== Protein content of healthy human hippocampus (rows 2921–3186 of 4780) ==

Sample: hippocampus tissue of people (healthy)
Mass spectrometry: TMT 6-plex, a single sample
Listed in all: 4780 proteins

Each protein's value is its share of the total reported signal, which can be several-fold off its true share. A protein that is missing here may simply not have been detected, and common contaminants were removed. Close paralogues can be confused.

LDHD [Q86WU2]; 33 ppm
HNRNPAB [Q99729]; 33 ppm
LMTK3 [Q96Q04]; 33 ppm
SNTB2 [Q13425]; 33 ppm
LIPE [Q05469]; 33 ppm
ISCA1 [Q9BUE6]; 33 ppm
F8A1 [P23610]; 33 ppm
NBAS [A2RRP1]; 33 ppm
COMMD8 [Q9NX08]; 33 ppm
MSI2 [Q96DH6]; 33 ppm
DENND1A [Q8TEH3]; 33 ppm
CSTF2 [P33240]; 33 ppm
ARIH1 [Q9Y4X5]; 33 ppm
CDK17 [Q00537]; 32 ppm
ARHGEF11 [O15085]; 32 ppm
LRP1B [Q9NZR2]; 32 ppm
RPA2 [P15927]; 32 ppm
ATP6V1G1 [O75348]; 32 ppm
CHM [P24386]; 32 ppm
CPT1C [Q8TCG5]; 32 ppm
MAIP1 [Q8WWC4]; 32 ppm
TBCEL [Q5QJ74]; 32 ppm
BCS1L [Q9Y276]; 32 ppm
EARS2 [Q5JPH6]; 32 ppm
TOR1AIP1 [Q5JTV8]; 32 ppm
CHDH [Q8NE62]; 32 ppm
EIF3H [O15372]; 32 ppm
PREB [Q9HCU5]; 32 ppm
MCF2L [O15068]; 32 ppm
CYTH3 [O43739]; 32 ppm
MRPS27 [Q92552]; 32 ppm
NAPEPLD [Q6IQ20]; 32 ppm
MTMR12 [Q9C0I1]; 32 ppm
DCPS [Q96C86]; 32 ppm
EMC8 [O43402]; 32 ppm
SLC4A8 [Q2Y0W8]; 32 ppm
PDCD10 [Q9BUL8]; 32 ppm
MTMR9 [Q96QG7]; 32 ppm
PRKAA1 [Q13131]; 32 ppm
NAA10 [P41227]; 32 ppm
ABCF3 [Q9NUQ8]; 32 ppm
PTPRE [P23469]; 32 ppm
MAST3 [O60307]; 32 ppm
MRPL58 [Q14197]; 32 ppm
AP3M1 [Q9Y2T2]; 32 ppm
CNDP1 [Q96KN2]; 32 ppm
MOCS1 [Q9NZB8]; 32 ppm
SYT3 [Q9BQG1]; 32 ppm
GIPC1 [O14908]; 32 ppm
SMAD4 [Q13485]; 32 ppm
DCAF8 [Q5TAQ9]; 32 ppm
YBX1 [P67809]; 32 ppm
ARHGAP39 [Q9C0H5]; 32 ppm
EML3 [Q32P44]; 32 ppm
SEC62 [Q99442]; 32 ppm
THTPA [Q9BU02]; 32 ppm
POLR2B [P30876]; 32 ppm
WDR45B [Q5MNZ6]; 32 ppm
MAP3K5 [Q99683]; 32 ppm
RIN1 [Q13671]; 32 ppm
CHUK [O15111]; 31 ppm
CTTNBP2NL [Q9P2B4]; 31 ppm
GMPR [P36959]; 31 ppm
AGPAT1 [Q99943]; 31 ppm
CLTCL1 [P53675]; 31 ppm
PRCP [P42785]; 31 ppm
GSTM5 [P46439]; 31 ppm
NINJ2 [Q9NZG7]; 31 ppm
SLMAP [Q14BN4]; 31 ppm
ILVBL [A1L0T0]; 31 ppm
COL6A2 [P12110]; 31 ppm
TMOD3 [Q9NYL9]; 31 ppm
CACNA1E [Q15878]; 31 ppm
GUF1 [Q8N442]; 31 ppm
LAMTOR3 [Q9UHA4]; 31 ppm
CRELD1 [Q96HD1]; 31 ppm
IGLON5 [A6NGN9]; 31 ppm
SLC2A1 [P11166]; 31 ppm
ARFIP2 [P53365]; 31 ppm
MTIF3 [Q9H2K0]; 31 ppm
DUT [P33316]; 31 ppm
USP24 [Q9UPU5]; 31 ppm
CSNK1G1 [Q9HCP0]; 31 ppm
GET4 [Q7L5D6]; 31 ppm
HMBS [P08397]; 31 ppm
LRRC20 [Q8TCA0]; 31 ppm
BCKDK [O14874]; 31 ppm
LPP [Q93052]; 31 ppm
RASAL2 [Q9UJF2]; 31 ppm
ARSB [P15848]; 31 ppm
MOB1B [Q7L9L4]; 31 ppm
MRPS26 [Q9BYN8]; 31 ppm
RRAGB [Q5VZM2]; 31 ppm
RANBP9 [Q96S59]; 30 ppm
FXYD6 [Q9H0Q3]; 30 ppm
SACS [Q9NZJ4]; 30 ppm
COQ7 [Q99807]; 30 ppm
AGPAT5 [Q9NUQ2]; 30 ppm
SLC6A11 [P48066]; 30 ppm
TERF2IP [Q9NYB0]; 30 ppm
GEMIN5 [Q8TEQ6]; 30 ppm
KCNQ2 [O43526]; 30 ppm
MAPK9 [P45984]; 30 ppm
SORCS2 [Q96PQ0]; 30 ppm
GSTZ1 [O43708]; 30 ppm
MAST1 [Q9Y2H9]; 30 ppm
SAR1A [Q9NR31]; 30 ppm
SAP18 [O00422]; 30 ppm
Mgu [P10746]; 30 ppm
ARF6 [P62330]; 30 ppm
ATG5 [Q9H1Y0]; 30 ppm
UBQLN4 [Q9NRR5]; 30 ppm
MMAA [Q8IVH4]; 30 ppm
TTC39C [Q8N584]; 30 ppm
STON2 [Q8WXE9]; 30 ppm
SNRPD3 [P62318]; 30 ppm
FGD4 [Q96M96]; 30 ppm
EIF2B3 [Q9NR50]; 30 ppm
SHFL [Q9NUL5]; 30 ppm
LIMS1 [P48059]; 30 ppm
FRY [Q5TBA9]; 30 ppm
ARRB2 [P32121]; 30 ppm
SF1 [Q15637]; 30 ppm
ATG16L1 [Q676U5]; 30 ppm
NECAP2 [Q9NVZ3]; 29 ppm
RPL34 [P49207]; 29 ppm
C1QA [P02745]; 29 ppm
HAPLN4 [Q86UW8]; 29 ppm
RPS6KA1 [Q15418]; 29 ppm
CLIC6 [Q96NY7]; 29 ppm
WASHC3 [Q9Y3C0]; 29 ppm
ITIH2 [P19823]; 29 ppm
CELF1 [Q92879]; 29 ppm
TECPR2 [O15040]; 29 ppm
UBLCP1 [Q8WVY7]; 29 ppm
SNX18 [Q96RF0]; 29 ppm
CLPP [Q16740]; 29 ppm
RASGRF1 [Q13972]; 29 ppm
FAM177A1 [Q8N128]; 29 ppm
KIAA1549 [Q9HCM3]; 29 ppm
VWF [P04275]; 29 ppm
HYI [Q5T013]; 29 ppm
PIP5K1A [Q99755]; 29 ppm
LACTB [P83111]; 29 ppm
POLDIP2 [Q9Y2S7]; 29 ppm
METAP2 [P50579]; 29 ppm
PRKAG1 [P54619]; 29 ppm
BABAM2 [Q9NXR7]; 29 ppm
MOB2 [Q70IA6]; 29 ppm
DOCK3 [Q8IZD9]; 29 ppm
ADA [P00813]; 29 ppm
PRRC2C [Q9Y520]; 29 ppm
C1QB [P02746]; 29 ppm
ALDH16A1 [Q8IZ83]; 29 ppm
GRM7 [Q14831]; 29 ppm
IKBKG [Q9Y6K9]; 29 ppm
PPFIA1 [Q13136]; 29 ppm
BRINP1 [O60477]; 28 ppm
MYL9 [P24844]; 28 ppm
HDDC2 [Q7Z4H3]; 28 ppm
SHROOM2 [Q13796]; 28 ppm
SSR1 [P43307]; 28 ppm
SRRM2 [Q9UQ35]; 28 ppm
CPM [P14384]; 28 ppm
AP1S1 [P61966]; 28 ppm
LYRM7 [Q5U5X0]; 28 ppm
TBC1D5 [Q92609]; 28 ppm
CERT1 [Q9Y5P4]; 28 ppm
SAE1 [Q9UBE0]; 28 ppm
ADCY5 [O95622]; 28 ppm
BIRC2 [Q13490]; 28 ppm
MRPS31 [Q92665]; 28 ppm
GUCY1A1 [Q02108]; 28 ppm
TESC [Q96BS2]; 28 ppm
PLBD2 [Q8NHP8]; 28 ppm
CPD [O75976]; 28 ppm
SMU1 [Q2TAY7]; 28 ppm
SH2B1 [Q9NRF2]; 28 ppm
RPL28 [P46779]; 28 ppm
PGBD5 [Q8N414]; 28 ppm
SYPL1 [Q16563]; 28 ppm
PITPNC1 [Q9UKF7]; 28 ppm
GOLM1 [Q8NBJ4]; 28 ppm
MON2 [Q7Z3U7]; 28 ppm
GOSR2 [O14653]; 28 ppm
LRRC8A [Q8IWT6]; 28 ppm
RILPL1 [Q5EBL4]; 28 ppm
DNAJB6 [O75190]; 28 ppm
SYNRG [Q9UMZ2]; 28 ppm
ATG2B [Q96BY7]; 28 ppm
SEZ6L2 [Q6UXD5]; 28 ppm
GNG4 [P50150]; 28 ppm
CBX3 [Q13185]; 28 ppm
RABGAP1L [B7ZAP0]; 28 ppm
NDEL1 [Q9GZM8]; 28 ppm
APOH [P02749]; 28 ppm
RPL35 [P42766]; 28 ppm
SRSF9 [Q13242]; 27 ppm
ASPH [Q12797]; 27 ppm
ELP3 [Q9H9T3]; 27 ppm
RP2 [O75695]; 27 ppm
CPOX [P36551]; 27 ppm
RMC1 [Q96DM3]; 27 ppm
ZSCAN18 [Q8TBC5]; 27 ppm
AAMDC [Q9H7C9]; 27 ppm
BROX [Q5VW32]; 27 ppm
ALDH18A1 [P54886]; 27 ppm
RAB8A [P61006]; 27 ppm
MARK3 [P27448]; 27 ppm
FAM114A2 [Q9NRY5]; 27 ppm
CHMP6 [Q96FZ7]; 27 ppm
ROBO2 [Q9HCK4]; 27 ppm
RPS24 [P62847]; 27 ppm
APOA4 [P06727]; 27 ppm
TOMM40 [O96008]; 27 ppm
PLEKHA6 [Q9Y2H5]; 27 ppm
HNRNPLL [Q8WVV9]; 27 ppm
MRPL11 [Q9Y3B7]; 27 ppm
KPNA1 [P52294]; 27 ppm
TBL1XR1 [Q9BZK7]; 27 ppm
SLITRK3 [O94933]; 27 ppm
AKAP10 [O43572]; 27 ppm
EML4 [Q9HC35]; 27 ppm
KIAA1671 [Q9BY89]; 27 ppm
PCYT1A [P49585]; 27 ppm
TTC5 [Q8N0Z6]; 27 ppm
EEF1E1 [O43324]; 27 ppm
PCDH19 [Q8TAB3]; 27 ppm
TNS3 [Q68CZ2]; 27 ppm
RABL2A [Q9UBK7]; 27 ppm
TMEM132B [Q14DG7]; 27 ppm
DDHD1 [Q8NEL9]; 27 ppm
RNF214 [Q8ND24]; 27 ppm
TTC9B [Q8N6N2]; 27 ppm
MLEC [Q14165]; 26 ppm
EIF3K [Q9UBQ5]; 26 ppm
MAN2C1 [Q9NTJ4]; 26 ppm
RPL22 [P35268]; 26 ppm
PITPNM1 [O00562]; 26 ppm
TMEM245 [Q9H330]; 26 ppm
RHOC [P08134]; 26 ppm
RPL9 [P32969]; 26 ppm
TRAPPC8 [Q9Y2L5]; 26 ppm
UVRAG [Q9P2Y5]; 26 ppm
NUBPL [Q8TB37]; 26 ppm
TSPAN15 [O95858]; 26 ppm
FAAH [O00519]; 26 ppm
PRDX4 [Q13162]; 26 ppm
RAB5A [P20339]; 26 ppm
MTMR10 [Q9NXD2]; 26 ppm
DMAC2L [Q99766]; 26 ppm
RAMAC [Q9BTL3]; 26 ppm
C4A [P0C0L4]; 26 ppm
TENM4 [Q6N022]; 26 ppm
MCRIP1 [C9JLW8]; 26 ppm
EIF5B [O60841]; 26 ppm
UBXN1 [Q04323]; 26 ppm
COMMD3 [Q9UBI1]; 26 ppm
LMCD1 [Q9NZU5]; 26 ppm
RPL37A [P61513]; 26 ppm
MARK4 [Q96L34]; 26 ppm
GRIN2A [Q12879]; 26 ppm
HSP90AA5P [Q58FG0]; 26 ppm
RAB13 [P51153]; 26 ppm
RGS12 [O14924]; 26 ppm
PTBP1 [P26599]; 26 ppm